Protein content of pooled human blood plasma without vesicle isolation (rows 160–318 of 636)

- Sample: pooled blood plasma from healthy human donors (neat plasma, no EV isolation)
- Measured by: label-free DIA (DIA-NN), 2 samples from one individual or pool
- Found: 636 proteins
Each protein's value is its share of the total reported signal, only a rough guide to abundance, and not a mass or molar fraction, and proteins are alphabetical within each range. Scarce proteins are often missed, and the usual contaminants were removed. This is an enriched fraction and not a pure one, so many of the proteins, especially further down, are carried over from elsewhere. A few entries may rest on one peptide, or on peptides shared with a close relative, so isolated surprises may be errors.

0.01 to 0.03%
Symbol	Annotated in
ACTG1/ACTB	cytoplasm and cytoskeleton
ADGRF5	cell membrane
ALDOC	
AMY1B/AMY1A/AMY2B/…	secreted
AOC3	cell membrane
APOC2	secreted
APOF	secreted
APOH	secreted
ART3	cell membrane
ATP5F1B	mitochondrion
BLMH	cytoplasm and cytoplasmic granule
BPGM	
C1QA	secreted and cell surface
C1R	secreted and cell surface
C1S	secreted and cell surface
C4BPB	secreted
C6	secreted and target cell membrane
CALD1	cytoplasm and cytoskeleton
CCT3	cytoplasm
CD109	cell membrane
CD163	secreted and cell membrane
CD226	cell membrane
CDH1	cell junction and adherens junction
CPN2	secreted
CR2	cell membrane
CTSA	lysosome
CTSH	lysosome
DMKN	secreted
DSG2	cell membrane and cell junction
ENG	cell membrane
ENPEP	cell membrane
ERAP2	endoplasmic reticulum
F12	secreted
FAM20C	Golgi and secreted
FAM3C	secreted and cytoplasmic vesicle
FCRL5	cell membrane
FETUB	secreted
FLT4	cell membrane and cytoplasm
FSTL1	secreted
GM2A	lysosome
GOT1	cytoplasm
GP5	membrane
GPX3	secreted
H6PD	endoplasmic reticulum
HBD	
HMGB1P1/HMGB1/HMGB2	nucleus and chromosome
HPR	secreted
IGFALS	secreted and extracellular space
IGFBP3	secreted and nucleus
IGHD	secreted and cell membrane
IGKV2D-24/IGKV2-24	secreted and cell membrane
IGKV4-1	secreted and cell membrane
IGLV1-40	secreted and cell membrane
IGLV1-51	secreted and cell membrane
IL1R2	secreted and cell membrane
ITIH3	secreted
LILRB1/LILRA3	cell membrane and secreted
MAPRE1	cytoplasm and cytoskeleton
MAPRE2	cytoplasm and cytoskeleton
MEGF8	membrane
MENT	secreted
MET	membrane and secreted
MINPP1	endoplasmic reticulum and secreted
PAPLN	secreted
PCDH12	cell membrane and cell junction
PDGFRB	cell membrane and cytoplasmic vesicle
PON3	secreted and extracellular space
PRG2	secreted and cytoplasmic vesicle
PTPRG	membrane
RARRES2	secreted
RECK	cell membrane
RNASE2	lysosome and cytoplasmic granule
SERPINA11	secreted
SERPINA6	secreted
SERPINF1	secreted and melanosome
SMPDL3A	secreted
TIMP1	secreted
TLN1	cell projection and ruffle membrane
TLN2	cytoplasm and cell junction
UBE2O	cytoplasm and nucleus

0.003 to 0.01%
Gene	Annotated in
A0A0G2JRQ6	
ABI3BP	secreted
ADA2	secreted
ADGRL4	cell membrane
APP	cell membrane and membrane
ARHGDIB	cytoplasm and cytosol
BTD	secreted and extracellular space
C1RL	secreted
C2	secreted and cell surface
C8G	secreted and target cell membrane
CA1	cytoplasm
CDH13	cell membrane and cytoplasm
CFD	secreted
CFHR2	secreted
CFI	secreted and extracellular space
CLEC3B	secreted
CNTN3	cell membrane
COL14A1	secreted and extracellular space
CPAMD8	secreted and cell membrane
CPB2	secreted
CPN1	secreted and extracellular space
CPQ	endoplasmic reticulum and Golgi
CTTN	cytoplasm and cytoskeleton
DPEP2	membrane
EMILIN2	secreted and extracellular space
F10	secreted
FAM161B	
FBN1	secreted and extracellular space
FCGR2A/FCGR2B/FCGR2C	cell membrane
FCN3	secreted
FGFR1	cell membrane and nucleus
FUCA2	secreted
GP1BA	membrane
GPLD1	secreted
IGFBP5	secreted and cytoplasm
IGFBP7	secreted
IGHV3-15	secreted and cell membrane
IGHV3-38	secreted and cell membrane
IGHV3-49/IGHV3-73	secreted and cell membrane
IGHV3-64D	secreted and cell membrane
IGHV3OR15-7	
IGHV5-51	secreted and cell membrane
IGKV1-17	secreted and cell membrane
IGKV1-5	secreted and cell membrane
IGKV1D-16	secreted and cell membrane
IGKV1D-39/IGKV1-39/IGKV1-12/…	secreted and cell membrane
IGLC7	secreted and cell membrane
IGLL1	endoplasmic reticulum and secreted
IGLV4-69	secreted and cell membrane
IGLV9-49	secreted and cell membrane
JAML	cell membrane and cell junction
KLKB1	secreted
LBP	secreted and cytoplasmic granule membrane
LGALS3BP	secreted and extracellular space
LGALSL	
LPA	
MCAM	membrane
MRC1	endosome membrane and cell membrane
MYH11	melanosome
NAGLU	lysosome
OAF	
PCDH18	cell membrane
PCSK1N/CD93	secreted and Golgi
PF4	secreted
PLXNB2	cell membrane
PSMB1	cytoplasm and nucleus
PTPRM	cell membrane
RAB15/RAB1C/RAB1A/…	cell membrane
RAP1A/RAP1B	cell membrane and cytoplasm
SAA1	secreted
SERPINA7	secreted
SERPINB1	secreted and cytoplasm
ST3GAL6	Golgi
THBS1	secreted and cell surface
TIE1	cell membrane
TPM4	cytoplasm and cytoskeleton
TTN	cytoplasm and nucleus
TXN	nucleus and cytoplasm
VCL	cell membrane and cell junction